== Ubiquinol-cytochrome-c reductase complex assembly factor 3 (uqcc3), Danio rerio ==

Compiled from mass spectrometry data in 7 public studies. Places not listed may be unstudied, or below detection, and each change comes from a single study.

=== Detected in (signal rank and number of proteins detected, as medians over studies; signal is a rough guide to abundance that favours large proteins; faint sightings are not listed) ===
* brain [rank 220 of 800 (1 study)]
* heart atrium [rank 460 of 830 (1 study)]
* liver [rank 1400 of 5200 (1 study)]
* ventricle [rank 1700 of 5000 (1 study)]
* atrium [rank 1900 of 5300 (1 study)]
* larva [rank 3200 of 6000 (1 study)]
* embryo [rank 3400 of 5700 (2 studies, 1700 to 5100)]